== DHX30, DExH-box helicase 30 in Chlorocebus sabaeus ==

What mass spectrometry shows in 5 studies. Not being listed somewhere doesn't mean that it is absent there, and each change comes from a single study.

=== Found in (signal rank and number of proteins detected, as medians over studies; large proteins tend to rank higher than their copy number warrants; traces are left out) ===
* COS-7 cells; no. 1700 of 7900 (1 study)
* Vero E6 cells; no. 1500 of 5100 (2 studies, 230 to 2700)
* Vero E6 cells (Chlorocebus sabaeus with Severe acute respiratory syndrome coronavirus 2); no. 1400 of 4300 (4 studies, 240 to 1900)